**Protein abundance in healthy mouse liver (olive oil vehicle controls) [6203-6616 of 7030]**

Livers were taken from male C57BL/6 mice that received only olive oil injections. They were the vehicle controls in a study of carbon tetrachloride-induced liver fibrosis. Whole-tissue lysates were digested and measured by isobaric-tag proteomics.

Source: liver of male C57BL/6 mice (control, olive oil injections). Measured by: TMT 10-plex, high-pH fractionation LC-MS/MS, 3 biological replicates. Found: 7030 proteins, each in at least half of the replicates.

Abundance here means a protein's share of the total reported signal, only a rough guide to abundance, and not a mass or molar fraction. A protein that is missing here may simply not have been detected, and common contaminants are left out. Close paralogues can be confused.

| Symbol | Share (ppm) |
| --- | --- |
| Tmem115 | 9.3 |
| App | 9.3 |
| Art4 | 9.2 |
| Exosc2 | 9.2 |
| Sec31b | 9.2 |
| Ampd3 | 9.2 |
| Gabpb2 | 9.2 |
| Mospd1 | 9.2 |
| Tm7sf3 | 9.2 |
| Csrp2 | 9.2 |
| Elovl6 | 9.2 |
| Gpx8 | 9.2 |
| Coil | 9.2 |
| Zc3hc1 | 9.2 |
| S100a11 | 9.1 |
| Ptger2 | 9.1 |
| Atg12 | 9.1 |
| Med10 | 9.1 |
| Phlda3 | 9.1 |
| Ttc9c | 9.1 |
| Ifi211 | 9.1 |
| Zdhhc17 | 9.1 |
| Ehbp1l1 | 9.1 |
| Pbk | 9.1 |
| Mgme1 | 9.1 |
| Wdr55 | 9.1 |
| Lig1 | 9.1 |
| Gtpbp3 | 9.1 |
| Angel2 | 9 |
| Ilrun | 9 |
| Cyba | 9 |
| Slc20a1 | 9 |
| Alg6 | 9 |
| Ptpn13 | 9 |
| Dpy19l4 | 9 |
| Btbd1 | 9 |
| Ubash3b | 9 |
| Noa1 | 9 |
| Senp3 | 9 |
| Ear2 | 9 |
| Cramp1 | 9 |
| Cfp | 8.9 |
| Zfp36l1 | 8.9 |
| Tle5 | 8.9 |
| Ltv1 | 8.9 |
| Camk1d | 8.9 |
| Gtpbp10 | 8.9 |
| Cinp | 8.9 |
| Thoc7 | 8.9 |
| Ptafr | 8.9 |
| Mbd1 | 8.9 |
| Pip5k1c | 8.9 |
| Map3k11 | 8.8 |
| Dnajc12 | 8.8 |
| Kiaa1328 | 8.8 |
| Tmem41a | 8.8 |
| Smdt1 | 8.8 |
| Sparc | 8.8 |
| Polr3c | 8.8 |
| Smad6 | 8.8 |
| Ammecr1l | 8.8 |
| Ccdc186 | 8.7 |
| Alg14 | 8.7 |
| Ncdn | 8.7 |
| Sting1 | 8.7 |
| Lad1 | 8.7 |
| Abcc1 | 8.7 |
| Mier1 | 8.7 |
| Dnmbp | 8.6 |
| Cldn14 | 8.6 |
| Plekhm1 | 8.6 |
| Irak3 | 8.6 |
| Fblim1 | 8.6 |
| Fbxl4 | 8.6 |
| Ston2 | 8.6 |
| Hs2st1 | 8.6 |
| Dolpp1 | 8.6 |
| Rprd1a | 8.5 |
| Zfx | 8.5 |
| Mad2l1 | 8.5 |
| Cdc26 | 8.5 |
| Dck | 8.5 |
| Alpk1 | 8.5 |
| Tnks | 8.5 |
| Xrcc4 | 8.5 |
| Mars2 | 8.4 |
| Smn1 | 8.4 |
| Prkar2b | 8.4 |
| Tasor2 | 8.4 |
| Frmd4b | 8.4 |
| Pmm1 | 8.4 |
| Bbc3 | 8.3 |
| Pdss2 | 8.3 |
| Phf10 | 8.3 |
| Trmt44 | 8.3 |
| Kmt2d | 8.3 |
| Slc27a1 | 8.3 |
| H2-DMb1 | 8.3 |
| Alkbh7 | 8.3 |
| Ccdc137 | 8.3 |
| Suds3 | 8.3 |
| Mapk8 | 8.3 |
| Cdan1 | 8.3 |
| Rbms2 | 8.3 |
| Ppp1r11 | 8.3 |
| Znf787 | 8.3 |
| Tbc1d7 | 8.3 |
| Rpain | 8.3 |
| Bet1l | 8.2 |
| Tbc1d23 | 8.2 |
| Sipa1l3 | 8.2 |
| Ccl6 | 8.2 |
| Gatc | 8.2 |
| Mettl17 | 8.1 |
| Hsf1 | 8.1 |
| Dtx2 | 8.1 |
| Pdcl | 8.1 |
| Pde3a | 8.1 |
| Slc22a23 | 8.1 |
| Phf20 | 8.1 |
| Cd48 | 8.1 |
| Cdkn2c | 8.1 |
| Gpnmb | 8.1 |
| Q8R3Y5 | 8 |
| Ppp1r35 | 8 |
| Adnp2 | 8 |
| Dscaml1 | 8 |
| Elane | 8 |
| Obscn | 8 |
| Flcn | 8 |
| Fas | 8 |
| Ctbp2 | 7.9 |
| Sh3pxd2a | 7.9 |
| Leng1 | 7.9 |
| Cmtm4 | 7.9 |
| Sccpdh | 7.9 |
| Zfpl1 | 7.9 |
| F8a1 | 7.8 |
| Bag2 | 7.8 |
| Ephb4 | 7.8 |
| Bnip3 | 7.8 |
| Nrbp1 | 7.8 |
| Ankrd11 | 7.8 |
| Rell1 | 7.8 |
| Akap8l | 7.8 |
| Loxl4 | 7.7 |
| RO60 | 7.7 |
| Tcf20 | 7.7 |
| Cmss1 | 7.7 |
| Nek1 | 7.7 |
| Bcl9l | 7.7 |
| S100g | 7.7 |
| Igsf8 | 7.7 |
| Tesk2 | 7.6 |
| Wdr59 | 7.6 |
| Med29 | 7.6 |
| Snx14 | 7.6 |
| Ppip5k1 | 7.6 |
| Mreg | 7.6 |
| Gpc6 | 7.6 |
| Ap4b1 | 7.6 |
| Gp1ba | 7.6 |
| Fem1b | 7.5 |
| Sik2 | 7.5 |
| Arsa | 7.5 |
| Plxnd1 | 7.5 |
| Nfya | 7.5 |
| Pde4c | 7.5 |
| Dph7 | 7.5 |
| Slc25a47 | 7.4 |
| Rpusd4 | 7.4 |
| Gkap1 | 7.4 |
| Gabpb1 | 7.4 |
| Trim30a | 7.4 |
| Phrf1 | 7.4 |
| Sox5 | 7.4 |
| Lrrc58 | 7.4 |
| Rc3h1 | 7.4 |
| Dus2 | 7.3 |
| Pinx1 | 7.3 |
| Dhdds | 7.3 |
| B3galt6 | 7.3 |
| Trmt10a | 7.3 |
| Tnfrsf1a | 7.3 |
| Spns1 | 7.2 |
| Flrt2 | 7.2 |
| Mettl15 | 7.2 |
| Limch1 | 7.2 |
| Senp7 | 7.2 |
| Hgf | 7.2 |
| Selenoh | 7.2 |
| Sfswap | 7.2 |
| Psd4 | 7.2 |
| Cttnbp2nl | 7.2 |
| Tent4b | 7.1 |
| Kics2 | 7.1 |
| Rhbdf1 | 7.1 |
| Rnaseh2b | 7.1 |
| Ypel5 | 7.1 |
| Cep89 | 7.1 |
| Tnik | 7.1 |
| Aph1a | 7.1 |
| Tti1 | 7.1 |
| Dhx33 | 7 |
| Kiaa0319l | 7 |
| Pan2 | 7 |
| Prkdc | 7 |
| Pstk | 7 |
| Rrm2 | 7 |
| Phc2 | 7 |
| Lrrc20 | 7 |
| Nav1 | 7 |
| Dnaaf9 | 7 |
| Pld1 | 7 |
| Pde1a | 7 |
| Tm2d3 | 7 |
| Sdcbp | 7 |
| Fbxw5 | 6.9 |
| Ly75 | 6.9 |
| Pnisr | 6.9 |
| Taf5 | 6.9 |
| Tk2 | 6.9 |
| Pola2 | 6.9 |
| Arhgef17 | 6.8 |
| Yaf2 | 6.8 |
| Rapgef2 | 6.8 |
| Rnf216 | 6.8 |
| Sh3pxd2b | 6.8 |
| Slc9a1 | 6.8 |
| Spin1 | 6.8 |
| Med4 | 6.7 |
| Hbp1 | 6.7 |
| Phf20l1 | 6.7 |
| Setx | 6.7 |
| Rif1 | 6.7 |
| Rere | 6.7 |
| Nek4 | 6.7 |
| Plcl1 | 6.7 |
| Tsen54 | 6.7 |
| Med9 | 6.7 |
| Cir1 | 6.7 |
| Slc7a5 | 6.6 |
| Urgcp | 6.6 |
| Chek2 | 6.6 |
| Onecut3 | 6.6 |
| Mphosph8 | 6.6 |
| Bcl9 | 6.6 |
| Plcxd2 | 6.6 |
| Gimd1 | 6.6 |
| Ssbp3 | 6.6 |
| Champ1 | 6.6 |
| P04945 | 6.6 |
| Gtf2a1 | 6.6 |
| Irak1 | 6.6 |
| Dusp28 | 6.6 |
| Atm | 6.6 |
| Dhps | 6.6 |
| Imp3 | 6.6 |
| Ankrd40 | 6.6 |
| Pstpip1 | 6.5 |
| Bri3bp | 6.5 |
| C1qc | 6.5 |
| Prex1 | 6.5 |
| Cdc42bpg | 6.5 |
| R3hdm2 | 6.5 |
| Pabir1 | 6.5 |
| Fbn2 | 6.5 |
| Cmtm3 | 6.5 |
| Cyth4 | 6.5 |
| Mical1 | 6.5 |
| Hipk1 | 6.5 |
| Pole3 | 6.5 |
| Lmbrd1 | 6.5 |
| Brpf1 | 6.5 |
| Slc10a2 | 6.4 |
| Hid1 | 6.4 |
| Leap2 | 6.4 |
| Lpcat1 | 6.4 |
| Mb21d2 | 6.4 |
| Klhdc10 | 6.4 |
| Rexo1 | 6.4 |
| Slco4a1 | 6.4 |
| Sin3b | 6.4 |
| Nsd2 | 6.4 |
| Dynlt1 | 6.4 |
| Tmem176a | 6.3 |
| Snca/Sncb | 6.3 |
| Tti2 | 6.3 |
| Dennd4b | 6.3 |
| Mfsd5 | 6.3 |
| Hpgds | 6.3 |
| Hdac4 | 6.3 |
| Ugt1a2 | 6.3 |
| Slc2a1 | 6.3 |
| Tmem65 | 6.3 |
| Aktip | 6.3 |
| Ino80 | 6.2 |
| Slc9a7 | 6.2 |
| Rgs10 | 6.2 |
| Sgce | 6.2 |
| Pitpnm1 | 6.2 |
| Glt1d1 | 6.2 |
| Col15a1 | 6.2 |
| Cers6 | 6.2 |
| Synm | 6.2 |
| Plin4 | 6.2 |
| Phip | 6.2 |
| Tle4 | 6.1 |
| Nktr | 6.1 |
| Atp6ap2 | 6.1 |
| Mterf4 | 6.1 |
| Agap1 | 6.1 |
| Cdk1 | 6.1 |
| Apbb1ip | 6.1 |
| Leng8 | 6.1 |
| Iqsec2 | 6.1 |
| Dixdc1 | 6.1 |
| Fcgr1 | 6 |
| Lysmd3 | 6 |
| Terf2 | 6 |
| Vmp1 | 6 |
| Thy1 | 6 |
| Bnip2 | 6 |
| Evi2b | 6 |
| Rtn2 | 6 |
| Yipf1 | 6 |
| Snx13 | 6 |
| Tnip1 | 6 |
| Mcm3ap | 6 |
| Cstf2t | 5.9 |
| Vamp4 | 5.9 |
| Msl3 | 5.9 |
| Nkrf | 5.9 |
| Arhgap30 | 5.9 |
| Rbfa | 5.9 |
| Crls1 | 5.9 |
| Ngfr | 5.9 |
| B3GNT2 | 5.9 |
| Ube2d1 | 5.9 |
| Ehmt1 | 5.9 |
| Vps54 | 5.8 |
| Desi1 | 5.8 |
| Pllp | 5.8 |
| Mettl3 | 5.8 |
| Rbm45 | 5.8 |
| Nhsl1 | 5.8 |
| Prnp | 5.8 |
| Shprh | 5.8 |
| Prag1 | 5.8 |
| Tmem127 | 5.8 |
| Rab31 | 5.8 |
| H2-Eb1 | 5.8 |
| Ace | 5.8 |
| Uri1 | 5.8 |
| Tmem131 | 5.8 |
| Ctdspl2 | 5.8 |
| Itpr3 | 5.8 |
| Ctsg | 5.8 |
| Entpd2 | 5.7 |
| Sh3bp5 | 5.7 |
| Dvl3 | 5.7 |
| Hmg20a | 5.7 |
| Tgfbr2 | 5.7 |
| Prkab2 | 5.7 |
| Q9CWU4 | 5.7 |
| Brd7 | 5.6 |
| Lsm3 | 5.6 |
| Sirt1 | 5.6 |
| Mettl18 | 5.6 |
| Kctd3 | 5.6 |
| Nab2 | 5.6 |
| Arhgap23 | 5.6 |
| Treml1 | 5.6 |
| Marf1 | 5.6 |
| Ets1 | 5.6 |
| Rhou | 5.6 |
| Poglut2 | 5.6 |
| Kcnn2 | 5.6 |
| Jpt1 | 5.6 |
| Polr1g | 5.6 |
| Impact | 5.6 |
| Zranb1 | 5.6 |
| Gpatch2 | 5.5 |
| Mga | 5.5 |
| Dab2ip | 5.5 |
| Tmem50a | 5.5 |
| Aplf | 5.5 |
| Cbl | 5.5 |
| Znf800 | 5.5 |
| Scamp4 | 5.5 |
| Ifngr1 | 5.4 |
| Bcl6 | 5.4 |
| Loxl1 | 5.4 |
| Fam120b | 5.4 |
| Wwp1 | 5.4 |
| Phf8 | 5.4 |
| Rps6ka5 | 5.3 |
| Tnfrsf12a | 5.3 |
| Tmed8 | 5.3 |
| Isg15 | 5.3 |
| Nsmce2 | 5.3 |
| Fam76b | 5.3 |
| Bnip3l | 5.3 |
| Cep41 | 5.3 |
| Tfeb | 5.3 |
| Taf10 | 5.3 |
| Cd2bp2 | 5.3 |
| Kiaa0232 | 5.3 |
| Fgf1 | 5.2 |
| Atf2 | 5.2 |
| Myoz2 | 5.2 |
| Utp25 | 5.2 |
| Thada | 5.2 |
| Rhoc | 5.2 |